## Polar metabolites and lipids in the cerebral cortex of sedentary adult female F344 rats (HILIC positive mode)

Cerebral cortex was collected from adult female Fischer 344 rats that served as sedentary controls in an 8-week endurance treadmill training study. The controls were placed on a stationary treadmill on a similar schedule to the trained animals. Tissue was extracted in an aqueous acetonitrile/methanol mixture and profiled by hydrophilic interaction chromatography with positive-mode mass spectrometry, which favours small polar compounds and choline- and ethanolamine-containing lipids.

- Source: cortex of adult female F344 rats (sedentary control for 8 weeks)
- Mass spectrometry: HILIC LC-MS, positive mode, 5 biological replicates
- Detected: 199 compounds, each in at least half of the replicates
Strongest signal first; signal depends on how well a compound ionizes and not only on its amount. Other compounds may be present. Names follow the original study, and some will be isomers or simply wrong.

- Phosphocholine
- GABA
- PC 36:2
- Leucine
- Valine
- Phenylalanine
- Adenosine
- Isoleucine
- Creatine
- Glycerophosphocholine
- beta-Alanine
- PE P-40:7
- PE 40:6
- N-Acetylaspartic acid
- CAR 2:0
- Carnitine
- PE 38:6
- Taurine
- Tyrosine
- SM with a 18:1 acyl chain
- PE 38:4
- Nicotinamide
- Glutamine
- Tryptophan
- PE P-38:7
- Glutathione
- SM with a 18:0 acyl chain
- PE P-38:5
- SDMA
- PE P-38:6
- PE P-36:3
- LPC 16:0
- PC 30:0
- ADMA
- Choline
- Glutamic acid
- PE 36:4
- Pantothenic acid
- Inosine
- PE 36:2
- Gamma-butyrobetaine
- Acetylcholine
- Betaine
- PE P-36:5
- Arginine
- PE P-34:2
- Guanosine
- Cytidine
- CAR 16:0
- PC O-38:6
- PC P-38:7
- PC O-36:5
- LPE 22:6
- PC 34:3
- CAR 14:0
- Sphingosine
- Aspartic acid
- Lysine
- CAR 18:1
- LPC 18:0
- LPC 22:6
- PE 34:0
- SM 34:1;O2
- CAR 4:0
- Proline
- LPC 18:1
- Creatinine
- LPE 20:0
- LPC 20:4
- N2,N2-Dimethylguanosine
- Biliverdin
- LPE 18:0
- N6-Methyllysine
- LPE 20:4
- N-Acetylputrescine
- 5'-Methylthioadenosine
- Imidazoleacetic acid
- Methylguanidine
- LPE 16:0
- Histidine
- N6,N6,N6-Trimethyllysine
- N-Acetylhistidine
- PE 34:2
- 1-Methylnicotinamide
- CAR 4:0;OH
- PE P-34:3
- LPE 18:1
- CAR 3:0
- N-Acetylmethionine
- Serotonin
- Alanine
- CAR 18:0
- CAR 7:0
- CAR 14:1
- Xanthine
- cAMP
- CAR 3:0;DC
- CAR 12:0
- 3-Methylhistidine
- Thiamine
- Agmatine
- CAR 5:0
- SM 38:1;O2
- N1-Acetylspermidine
- S-Adenosylmethionine
- Carnosine
- Deoxycytidine
- Trigonelline
- SM 34:2;O2
- Argininosuccinic acid
- 4-Guanidinobutanoic acid
- CAR 20:4
- Methionine sulfoxide
- PC 32:2
- LPC P-18:1
- 1-Methyladenosine
- Methionine
- Asparagine
- Linoleoyl ethanolamide
- N-alpha-Acetylarginine
- Sphinganine
- PC O-34:3
- PC 34:4
- N-Acetylleucine
- Cer 18:1;O2/24:1
- Serine
- LPC 20:1
- Urocanic acid
- LPC 18:3
- 1-Methylhistamine
- Proline betaine
- Homoarginine
- Threonine
- Glycine
- 3-Guanidinopropionic acid
- Methylimidazoleacetic acid
- CAR DC 3:0;Me
- 3-Methoxytyramine
- CAR 18:2
- N-Acetylornithine
- LPC 16:1
- N-Acetylglutamine
- NMMA
- 5-Methylcytidine
- Putrescine
- Deoxyadenosine
- Oleoyl glycine
- Phytosphingosine
- C-Glycosyltryptophan
- PS P-36:2
- N6-Acetyllysine
- Hydroxyproline
- CAR 10:0
- LPC 14:0
- Histamine
- 7-Methylguanine
- Hypotaurine
- LPC 18:2
- CAR 12:1
- CAR 5:0;DC
- Arachidoyl ethanolamide
- CAR 14:2
- LPE 18:3
- 21-Deoxycortisol
- Pipecolic acid
- LPC 24:0
- S-Methylcysteine S-oxide
- N-Lauroylglycine
- CAR 8:0
- Cer 18:1;O2/16:0
- Ala-Ala
- Cadaverine
- 5-Methylcytosine
- CAR 18:1;OH
- N-Acetylgalactosamine
- S-Adenosylhomocysteine
- Guanidoacetic acid
- Anserine
- CAR 6:0
- N1-Methyl-2-pyridone-5-carboxamide
- N-Acetylalanine
- N6,N6-Dimethyllysine
- Pyridoxamine
- CAR 16:0;OH
- CAR 20:0
- Imidazolepropionic acid
- Ornithine
- Allantoin
- LPE 16:1
- CAR 5:1
- Kynurenic acid
- N4-Acetylcytidine
- DG 34:1
- Xanthosine
- Pro-Gly
- LPC 20:5
- 5-Hydroxytryptophol
- N-Carbamoyl-beta-alanine
- Acisoga

Neural metabolites feature prominently, including GABA, N-acetylaspartic acid and acetylcholine, alongside phosphocholine, glycerophosphocholine and many ethanolamine plasmalogens typical of brain membranes. Signal intensity in positive-mode electrospray depends strongly on how well each compound ionizes, so ranks are not a direct guide to tissue concentrations.